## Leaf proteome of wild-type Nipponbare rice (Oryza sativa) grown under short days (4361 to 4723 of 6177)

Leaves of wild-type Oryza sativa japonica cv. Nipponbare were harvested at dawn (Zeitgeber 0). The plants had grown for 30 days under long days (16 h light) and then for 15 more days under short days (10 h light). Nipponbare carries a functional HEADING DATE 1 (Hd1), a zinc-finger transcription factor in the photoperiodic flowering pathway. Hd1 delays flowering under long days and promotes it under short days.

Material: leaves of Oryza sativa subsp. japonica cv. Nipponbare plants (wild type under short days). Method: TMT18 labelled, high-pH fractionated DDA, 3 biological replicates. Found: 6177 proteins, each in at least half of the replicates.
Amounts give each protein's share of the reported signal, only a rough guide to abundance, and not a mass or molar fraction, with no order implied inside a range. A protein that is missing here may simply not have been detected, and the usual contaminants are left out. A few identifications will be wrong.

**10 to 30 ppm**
ACBP1 – Acyl-CoA-binding domain-containing protein 1
ACBP5 – Acyl-CoA-binding domain-containing protein 5
AMT1-1 – Ammonium transporter 1 member 1
CAD2 – Cinnamyl alcohol dehydrogenase 2
CAL1 – Defensin-like protein CAL1
CCS – Copper chaperone for superoxide dismutase, chloroplastic
CESA9 – Cellulose synthase A catalytic subunit 9 [UDP-forming]
chib1 – Class III chitinase
Cht1 – Chitinase 1
CML7 – Probable calcium-binding protein CML7
COPE1 – Coatomer subunit epsilon-1
COQ3 – Ubiquinone biosynthesis O-methyltransferase, mitochondrial
CPK4 – Calcium-dependent protein kinase 4
CYP71P1 – Tryptamine 5-hydroxylase
DAPB2 – Probable 4-hydroxy-tetrahydrodipicolinate reductase 2, chloroplastic
EX1 – Protein EXECUTER 1, chloroplastic
HCT2 – Hydroxycinnamoyltransferase 2
HSP18.9 – 18.9 kDa heat shock protein
HXK4 – Hexokinase-4, chloroplastic
IM1 – Ubiquinol oxidase
ISPD – 2-C-methyl-D-erythritol 4-phosphate cytidylyltransferase, chloroplastic
LIP1 – Lipoyl synthase, mitochondrial
LOC_Os03g01310 – Os03g0103200 protein
LOC_Os03g02600 – diaminohydroxyphosphoribosylaminopyrimidine deaminase
LOC_Os03g02750 – Os03g0119300 protein
LOC_Os03g03260 – Associated with HOX family protein, expressed
LOC_Os03g04470 – Expressed protein
LOC_Os03g05920 – FAD binding domain containing protein, expressed
LOC_Os03g10360 – SURF1-like protein
LOC_Os03g10940 – Casein kinase II, alpha chain, putative, expressed
LOC_Os03g12260 – Cytochrome P450 family protein, expressed
LOC_Os03g14290 – Expressed protein
LOC_Os03g15840 – Glycosyl transferase, group 1 family protein, expressed
LOC_Os03g18410 – DNA-directed RNA polymerases I and III subunit RPAC1
LOC_Os03g19650 – Os03g0309800 protein
LOC_Os03g27120 – ICE-like protease p20 domain containing protein, expressed
LOC_Os03g37260 – Os03g0569800 protein
LOC_Os03g38020 – Mps one binder kinase activator-like 1A, putative, expressed
LOC_Os03g45390 – Glucan endo-1,3-beta-glucosidase 5, putative, expressed
LOC_Os03g46190 – Os03g0664700 protein
LOC_Os03g46390 – Os03g0666500 protein
LOC_Os03g48080 – CHCH domain containing protein, expressed
LOC_Os03g48110 – Expressed protein
LOC_Os03g49960 – Expressed protein
LOC_Os03g50130 – MAPEG family protein, expressed
LOC_Os03g50740 – Expressed protein
LOC_Os03g53640 – Expressed protein
LOC_Os03g56370 – Methyltransferase, putative, TIGR00027 family protein, expressed
LOC_Os03g56900 – Reticulon-like protein
LOC_Os03g57280 – tRNA (guanine(26)-N(2))-dimethyltransferase
LOC_Os03g60150 – Os03g0816100 protein
LOC_Os03g60380 – NAD dependent epimerase/dehydratase family protein, expressed
LOC_Os03g61060 – Os03g0825800 protein
LOC_Os03g62790 – Os03g0845000 protein
LOC_Os03g64110 – Os03g0858400 protein
LOC_Os10g10180 – CMV 1a interacting protein 1, putative, expressed
LOC_Os10g35710 – Expressed protein
LOC_Os10g36370 – Chaperone protein dnaJ 13, putative, expressed
LOC_Os10g38060 – phospholipase D
LOC_Os10g41380 – Expressed protein
LOC_Os10g43050 – ATP-dependent Clp protease proteolytic subunit
LOC_Os11g10070 – Expressed protein
LOC_Os11g17504 – Endo-1,31,4-beta-D-glucanase, putative, expressed
LOC_Os11g37070 – Expressed protein
LOC_Os11g37950 – Barwin, putative, expressed
LOC_Os11g43890 – Expressed protein
LOC_Os12g09120 – mRNA guanylyltransferase
LOC_Os12g10650 – Expressed protein
LOC_Os12g18140 – Os12g0279000 protein
LOC_Os12g19350 – Expressed protein
LOC_Os12g21710 – Expressed protein
LOC_Os12g31640 – Os12g0500700 protein
LOC_Os12g32760 – Os12g0512100 protein
LOC_Os12g39420 – Os12g0583900 protein
LOC_Os12g39860 – adenine phosphoribosyltransferase
LOC_Os12g42140 – G-patch domain containing protein, expressed
LOC_Os12g42180 – Os12g0616200 protein
LOC_Os12g44370 – Expressed protein
LPLA – Lipoate-protein ligase A
LS – 6,7-dimethyl-8-ribityllumazine synthase
LSM3 – U6 snRNA-associated Sm-like protein LSm3
MDAR1 – Monodehydroascorbate reductase 1, peroxisomal
MED17 – Mediator of RNA polymerase II transcription subunit 17
MSBP2 – Membrane steroid-binding protein 2
MSRA5 – Peptide methionine sulfoxide reductase A5
MTP3 – Metal tolerance protein 3
MTP4 – Metal tolerance protein 4
MUB3 – Membrane-anchored ubiquitin-fold protein 3
NAC048 – NAC domain-containing protein 48
nad3 – NADH-ubiquinone oxidoreductase chain 3
NCL2 – Sodium/calcium exchanger NCL2
NFYC2 – Nuclear transcription factor Y subunit C-2
OJ1081_B12.106-1 – Os08g0521400 protein
OPR1 – 12-oxophytodienoate reductase 1
Os01g0111200 – Os01g0111200 protein
Os01g0227400 – Os01g0227400 protein
Os01g0229200 – Os01g0229200 protein
Os01g0231900 – Os01g0231900 protein
Os01g0235300 – Os01g0235300 protein
Os01g0235400 – Os01g0235400 protein
Os01g0242300 – Os01g0242300 protein
Os01g0251100 – Os01g0251100 protein
Os01g0254900 – Os01g0254900 protein
Os01g0264700 – Os01g0264700 protein
Os01g0265900 – Os01g0265900 protein
Os01g0266500 – Os01g0266500 protein
Os01g0273300 – Os01g0273300 protein
Os01g0276500 – Os01g0276500 protein
Os01g0290000 – Os01g0290000 protein
Os01g0502400 – Os01g0502400 protein
Os01g0527400 – Os01g0527400 protein
Os01g0534800 – Os01g0534800 protein
Os01g0556400 – DnaJ-like protein
Os01g0558100 – glutathione transferase
Os01g0565600 – Os01g0565600 protein
Os01g0579800 – Os01g0579800 protein
Os01g0586600 – Os01g0586600 protein
Os01g0604700 – Os01g0604700 protein
Os01g0618900 – Os01g0618900 protein
Os01g0641000 – Os01g0641000 protein
Os01g0649900 – Lipase-like
Os01g0652100 – Os01g0652100 protein
Os01g0660900 – Os01g0660900 protein
Os01g0664000 – Os01g0664000 protein
Os01g0674000 – 6b-interacting protein 1-like
Os01g0687700 – Os01g0687700 protein
Os01g0692600 – Os01g0692600 protein
Os01g0700000 – Os01g0700000 protein
Os01g0709400 – Os01g0709400 protein
Os01g0725600 – BNR repeat domain protein-like
Os01g0737300 – Os01g0737300 protein
Os01g0743300 – Os01g0743300 protein
Os01g0747700 – Os01g0747700 protein
Os01g0772600 – Os01g0772600 protein
Os01g0785700 – Os01g0785700 protein
Os01g0788400 – Pectinesterase
Os01g0788700 – Os01g0788700 protein
Os01g0801100 – DNA-(apurinic or apyrimidinic site) endonuclease
Os01g0805700 – Os01g0805700 protein
Os01g0813500 – Vacuolar protein-sorting-associated protein 36
Os01g0814900 – NADH-cytochrome b5 reductase
Os01g0827500 – Exocyst subunit Exo70 family protein
Os01g0842200 – Os01g0842200 protein
Os01g0844800 – Os01g0844800 protein
Os01g0860400 – chitinase
Os01g0907300 – Os01g0907300 protein
Os01g0919600 – Os01g0919600 protein
Os01g0920000 – CBS domain containing protein-like
Os01g0921200 – Mannosyl-oligosaccharide glucosidase
Os01g0929100 – Os01g0929100 protein
Os01g0931000 – Os01g0931000 protein
Os01g0952100 – Germin-like protein 1-4
Os02g0101100 – Os02g0101100 protein
Os02g0107000 – Os02g0107000 protein
Os02g0127700 – Ribose-phosphate pyrophosphokinase 1, chloroplastic
Os02g0130100 – glutaminase
Os02g0131100 – Os02g0131100 protein
Os02g0146400 – Os02g0146400 protein
Os02g0152600 – Os02g0152600 protein
Os02g0176100 – Os02g0176100 protein
Os02g0193900 – Os02g0193900 protein
Os02g0199300 – peptidylprolyl isomerase
Os02g0294700 – Os02g0294700 protein
Os02g0301500 – RNA helicase
Os02g0456000 – Conserved oligomeric Golgi complex subunit 4
Os02g0490500 – Glycosyltransferase
Os02g0524600 – Os02g0524600 protein
Os02g0530100 – Os02g0530100 protein
Os02g0558100 – Chloride channel protein
Os02g0564200 – Os02g0564200 protein
Os02g0580900 – Os02g0580900 protein
Os02g0601800 – Os02g0601800 protein
Os02g0613600 – Os02g0613600 protein
Os02g0646500 – Aldehyde dehydrogenase
Os02g0654400 – Os02g0654400 protein
Os02g0670500 – Os02g0670500 protein
Os02g0672600 – Probable N(6)-adenosine-methyltransferase MT-A70-like
Os02g0677700 – Zinc finger CCCH domain-containing protein 17
Os02g0756800 – Os02g0756800 protein
Os02g0759900 – Os02g0759900 protein
Os02g0760300 – peptidylprolyl isomerase
Os02g0799300 – Os02g0799300 protein
Os02g0805800 – Os02g0805800 protein
Os02g0810300 – Os02g0810300 protein
Os02g0816600 – Os02g0816600 protein
Os02g0817200 – Actin-related protein 2/3 complex subunit
Os03g0105300 – Os03g0105300 protein
Os03g0158700 – Os03g0158700 protein
Os03g0248200 – Os03g0248200 protein
Os03g0252800 – Long chain base biosynthesis protein 1a
Os03g0255200 – Os03g0255200 protein
Os03g0283200 – Protein IN2-1 homolog A
Os03g0310500 – Os03g0310500 protein
Os03g0348200 – Os03g0348200 protein
Os03g0429000 – Cysteine proteinase inhibitor 8
Os03g0606200 – Os03g0606200 protein
Os03g0639700 – Os03g0639700 protein
Os03g0668900 – Acidic leucine-rich nuclear phosphoprotein 32-related protein 2
Os03g0711200 – 1-phosphatidylinositol 4-kinase
Os03g0737200 – Os03g0737200 protein
Os03g0774400 – Os03g0774400 protein
Os03g0826400 – Zinc finger CCCH domain-containing protein 25
Os04g0208200 – Os04g0208200 protein
Os04g0209300 – Os04g0209300 protein
Os04g0218600 – Os04g0218600 protein
Os04g0218701 – Os04g0218701 protein
Os04g0269600 – Amine oxidase
Os04g0270200 – Os04g0270200 protein
Os04g0281900 – CASP-like protein 2A1
Os04g0290800 – Os04g0290800 protein
Os04g0305700 – Glycosyltransferase
Os04g0319600 – tRNA (adenine(58)-N(1))-methyltransferase
Os04g0405800 – Uridylate kinase
Os04g0449900 – Os04g0449900 protein
Os04g0464500 – Os04g0464500 protein
Os04g0481000 – Os04g0481000 protein
Os04g0497900 – Os04g0497900 protein
Os04g0510500 – Os04g0510500 protein
Os04g0528300 – Os04g0528300 protein
Os04g0550500 – Os04g0550500 protein
Os04g0561700 – tRNA pseudouridine(55) synthase
Os04g0578200 – Os04g0578200 protein
Os04g0601700 – V-type proton ATPase subunit G
Os04g0608500 – Os04g0608500 protein
Os04g0644400 – Os04g0644400 protein
Os04g0660500 – Os04g0660500 protein
Os04g0661600 – Molybdopterin biosynthesis protein CNX1
Os04g0663100 – Os04g0663100 protein
Os04g0680700 – Os04g0680700 protein
Os04g0685800 – Os04g0685800 protein
Os05g0121200 – Os05g0121200 protein
Os05g0127200 – Phosphoinositide phospholipase C
Os05g0155300 – Os05g0155300 protein
Os05g0182201 – Hypoxanthine phosphoribosyltransferase
Os05g0209100 – alpha-1,2-Mannosidase
Os05g0215300 – Glycosyltransferase
Os05g0275000 – Os05g0275000 protein
Os05g0301600 – Os05g0301600 protein
Os05g0392100 – Decapping nuclease
Os05g0400700 – Os05g0400700 protein
Os05g0401000 – Os05g0401000 protein
Os05g0404400 – Os05g0404400 protein
Os05g0446800 – Arginyl-tRNA--protein transferase
Os05g0489700 – BZIP transcription factor
Os05g0496500 – Latex-abundant protein-like protein
Os05g0498400 – Os05g0498400 protein
Os05g0499600 – Glycosyltransferase
Os05g0518600 – Os05g0518600 protein
Os05g0520100 – Nuclear pore complex protein NUP35
Os05g0556000 – Os05g0556000 protein
Os05g0560200 – Os05g0560200 protein
Os05g0569200 – Os05g0569200 protein
Os05g0578100 – Os05g0578100 protein
Os06g0106000 – Putative septum site-determining protein MinD
Os06g0128000 – Os06g0128000 protein
Os06g0138200 – Os06g0138200 protein
Os06g0155600 – Os06g0155600 protein
Os06g0164100 – Serine/threonine-protein phosphatase
Os06g0179000 – Os06g0179000 protein
Os06g0195600 – Os06g0195600 protein
Os06g0199200 – Os06g0199200 protein
Os06g0210200 – N-acyl-aliphatic-L-amino acid amidohydrolase
Os06g0218100 – Os06g0218100 protein
Os06g0220000 – Os06g0220000 protein
Os06g0224200 – Os06g0224200 protein
Os06g0275900 – Os06g0275900 protein
Os06g0472400 – Os06g0472400 protein
Os06g0496000 – Os06g0496000 protein
Os06g0618600 – Os06g0618600 protein
Os06g0686400 – Os06g0686400 protein
Os06g0702700 – Putative gamma-glutamylcyclotransferase
Os06g0714100 – NADH dehydrogenase [ubiquinone] 1 beta subcomplex subunit 9
Os06g0715600 – BRISC and BRCA1-A complex member 2
Os06g0716000 – Os06g0716000 protein
Os06g0721800 – Os06g0721800 protein
Os07g0138100 – Os07g0138100 protein
Os07g0164200 – Os07g0164200 protein
Os07g0170300 – Os07g0170300 protein
Os07g0200000 – Os07g0200000 protein
Os07g0202900 – Os07g0202900 protein
Os07g0211900 – Os07g0211900 protein
Os07g0241500 – Os07g0241500 protein
Os07g0252000 – Probable cytosolic iron-sulfur protein assembly protein CIAO1 homolog
Os07g0409200 – Os07g0409200 protein
Os07g0414800 – F-actin-capping protein subunit alpha
Os07g0475000 – Os07g0475000 protein
Os07g0531600 – Os07g0531600 protein
Os07g0539300 – Os07g0539300 protein
Os07g0571100 – Os07g0571100 protein
Os07g0609000 – Os07g0609000 protein
Os07g0614000 – Os07g0614000 protein
Os07g0623100 – Os07g0623100 protein
Os07g0625800 – Os07g0625800 protein
Os07g0641700 – Os07g0641700 protein
Os07g0643100 – Os07g0643100 protein
Os07g0660400 – RNA pseudouridine synthase 6, chloroplastic
Os07g0680300 – Os07g0680300 protein
Os07g0686900 – Os07g0686900 protein
Os07g0694800 – Os07g0694800 protein
Os08g0144000 – Myb transcription factor
Os08g0154700 – Sm-like protein LSM2
Os08g0155100 – Os08g0155100 protein
Os08g0158900 – Os08g0158900 protein
Os08g0176800 – Os08g0176800 protein
Os08g0224500 – Os08g0224500 protein
Os08g0244500 – Os08g0244500 protein
Os08g0290100 – Os08g0290100 protein
Os08g0430200 – Ubiquitin receptor RAD23
Os08g0471900 – Os08g0471900 protein
Os08g0485700 – Os08g0485700 protein
Os08g0500300 – Probable protein phosphatase 2C 66
Os08g0508500 – Os08g0508500 protein
Os08g0519800 – Os08g0519800 protein
Os08g0531300 – Threonylcarbamoyl-AMP synthase
Os08g0537800 – ubiquitinyl hydrolase 1
Os08g0538600 – Os08g0538600 protein
Os08g0540100 – biotin synthase
Os08g0556550 – Os08g0556550 protein
Os08g0567200 – Os08g0567200 protein
Os09g0250700 – Os09g0250700 protein
Os09g0346900 – Os09g0346900 protein
Os09g0372800 – Os09g0372800 protein
Os09g0375000 – phosphopyruvate hydratase
Os09g0394100 – Os09g0394100 protein
Os09g0438400 – Os09g0438400 protein
Os09g0463700 – Os09g0463700 protein
Os09g0512900 – Os09g0512900 protein
Os09g0515100 – Os09g0515100 protein
Os09g0557400 – Os09g0557400 protein
Os10g0503700 – DEAD-box ATP-dependent RNA helicase 12
Os10g0518200 – Os10g0518200 protein
Os11g0137300 – Os11g0137300 protein
Os11g0143400 – Os11g0143400 protein
Os11g0237700 – Os11g0237700 protein
Os11g0248200 – Os11g0248200 protein
Os11g0256000 – Acetolactate synthase small subunit
Os11g0526200 – Os11g0526200 protein
Os11g0545600 – Os11g0545600 protein
Os11g0644100 – Os11g0644100 protein
Os12g0566200 – Os12g0566200 protein
Os12g0586400 – Os12g0586400 protein
OSA15 – Senescence-associated protein OSA15, chloroplastic
P0434D08.32-1 – non-specific serine/threonine protein kinase
P0489E06.39-1 – Alkaline/neutral invertase
P0503C12.17-1 – 1,3-beta-glucan synthase
P0648C09.20 – protein-serine/threonine phosphatase
PHT4;1 – Probable anion transporter 1, chloroplastic
PIP2-6 – Probable aquaporin PIP2-6
PNG1 – Peptide-N(4)-(N-acetyl-beta-glucosaminyl)asparagine amidase
POLD2 – DNA polymerase delta small subunit
PP2C53 – Protein phosphatase 2C 53
PRMT10 – Protein arginine N-methyltransferase PRMT10
prx123 – Peroxidase
PRX74 – Peroxidase 1
PUB24 – U-box domain-containing protein 24
RFC5 – Replication factor C subunit 5
RGP2 – Ras-related protein RGP2
rps13 – Ribosomal protein S13
RSH1 – Putative GTP diphosphokinase RSH1, chloroplastic
SCAMP4 – Secretory carrier-associated membrane protein 4
TPK1 – Thiamine pyrophosphokinase 1
U2AF65A – Splicing factor U2af large subunit A
UROS – Uroporphyrinogen-III synthase, chloroplastic